## Pde3a (cGMP-inhibited 3',5'-cyclic phosphodiesterase 3A) in Mus musculus

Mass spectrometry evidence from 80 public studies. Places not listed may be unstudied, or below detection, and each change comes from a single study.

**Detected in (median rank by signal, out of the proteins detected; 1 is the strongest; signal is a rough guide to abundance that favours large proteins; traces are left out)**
- thoracic aorta  rank 1300 of 7900 (1 study)
- aorta  rank 1200 of 4000 (4 studies, 160 to 2000)
- full-grown oocytes  rank 1200 of 3400 (1 study)
- intestinal crypts  rank 1300 of 4100 (1 study)
- glomeruli  rank 2700 of 9700 (1 study)
- oocytes  rank 1400 of 2800 (4 studies, 1200 to 1900)
- kidney glomerulus  rank 2600 of 8800 (1 study)
- lung  rank 2300 of 6300 (15 studies, middle half 2000 to 3100)
- late 2-cell embryo  rank 2200 of 5200 (2 studies, 1500 to 2900)
- MII oocytes  rank 2300 of 5200 (2 studies, 1600 to 2900)
- late 1-cell embryo  rank 2300 of 5200 (2 studies, 1600 to 2900)
- colon  rank 2800 of 7500 (5 studies, 2100 to 4000)
- heart left ventricle  rank 2600 of 5100 (2 studies, 2200 to 3100)
- glomerulus  rank 2800 of 5300 (2 studies, 2300 to 3200)
- podocytes  rank 2300 of 3500 (1 study)
- distal colon  rank 3000 of 6000 (1 study)
- mesangial cells  rank 2300 of 3500 (1 study)
- cardiac outflow tract  rank 3100 of 6200 (1 study)
- intestine  rank 3500 of 7800 (2 studies)
- left atrium  rank 2900 of 5300 (2 studies, 2100 to 3700)
- heart  rank 3000 of 5400 (8 studies, middle half 2700 to 3200)
- B16-F10 cells  rank 3500 of 7400 (1 study)
- right atrium  rank 3100 of 5500 (2 studies, 2700 to 3500)
- neuroblastoma tumor  rank 3800 of 8200 (2 studies, 3200 to 4400)
- right ventricle  rank 2900 of 4800 (2 studies, 2800 to 3000)
- spleen  rank 4000 of 8500 (2 studies, 3600 to 4400)
- retina  rank 3600 of 6700 (4 studies, 2600 to 4200)
- colon epithelial cells  rank 3700 of 7300 (2 studies, 3600 to 3900)
- circle of Willis  rank 2800 of 4000 (1 study)
- proximal colon  rank 3400 of 5900 (1 study)
- kidney  rank 3700 of 6600 (7 studies, 2800 to 5100)
- cardiomyocytes  rank 3500 of 5800 (2 studies)
- liver  rank 3900 of 6900 (4 studies, 2900 to 5500)
- left ventricle  rank 3300 of 4800 (3 studies, 2700 to 3300)
- colon epithelium (Mus musculus with Citrobacter rodentium)  rank 3800 of 6300 (1 study)
- ileum  rank 3900 of 6100 (1 study)
- small intestine  rank 4200 of 6900 (1 study)
- large intestine  rank 4500 of 7300 (1 study)
- stomach  rank 5000 of 8000 (2 studies, 4600 to 5400)
- testis  rank 5200 of 8600 (1 study)
- forebrain  rank 5100 of 7600 (1 study)
- primary neurons  rank 6000 of 9200 (1 study)

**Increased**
- postnatal day 5 vs day 2 — oocytes isolated from mouse ovaries — 4.8-fold (n=6)

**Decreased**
- blastocyst vs full-grown oocyte — blastocysts from C57BL/6J female x PWK/PhJ male mice, cultured in vitro from 8-cell embryos vs full-grown oocytes of C57BL/6J female mice — quantified only in Full-grown oocyte (n=2)
- wild-type C. rodentium-attached cells (6 dpi) vs uninfected — EpCAM+ colonic epithelial cells sorted from distal colon of C57BL/6 mice — 1.7-fold (n=3)
- CRM12 C. rodentium-attached cells (6 dpi) vs uninfected — EpCAM+ colonic epithelial cells sorted from distal colon of C57BL/6 mice — 1.5-fold (n=3)
- heterozygous Chchd10 mutant knock-in vs wild type — heart tissue of mice — 1.6-fold (n=4)
- 4 weeks vs 1 week of age — kidney of C57BL/6J mice — 2.1-fold (n=10)
- Nedd4-2 conditional knockout vs control, both on vehicle food — lungs of adult mice with doxycycline-inducible Nedd4-2 deletion in lung epithelial cells and littermate controls — 1.6-fold (n=8)
- bleomycin-induced fibrosis at day 28 vs healthy day 0 — lung tissue of mice — 1.7-fold (n=4)
- bleomycin (21 days) vs PBS, in wild type — lung of adult C57BL/6J mice — 1.3-fold (n=3)
- Ndufs4 knockout vs non-targeting control — allograft tumors of mouse melanoma cells grown in C57BL/6 mice — 2.1-fold (n=4)
- smooth muscle-specific LRP1 knockout vs wild type — superior mesenteric artery of 14-week-old mice — 2.1-fold (n=4)

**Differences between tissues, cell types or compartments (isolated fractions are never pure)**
- kidney vs liver, ZT4 — Mus musculus nuclear extract — 2.7-fold lower (n=3)
- kidney vs liver, ZT7 — Mus musculus nuclear extract — 3.7-fold lower (n=3)
- liver vs brain — Mus musculus — 3.2-fold higher (n=2)
- lung vs liver, ZT7 — Mus musculus nuclear extract — 2.4-fold higher (n=3)
- mesangial cells vs endothelial cells — Mus musculus — 1.8-fold higher (n=5)
- podocytes vs endothelial cells — Mus musculus — 2.1-fold higher (n=5)

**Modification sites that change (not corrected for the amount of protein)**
- S310 phosphorylation (Q9Z0X4): enalapril and metoprolol vs saline, in sham-operated mice — left ventricle tissue of adult mice — 2.5-fold lower (n=6)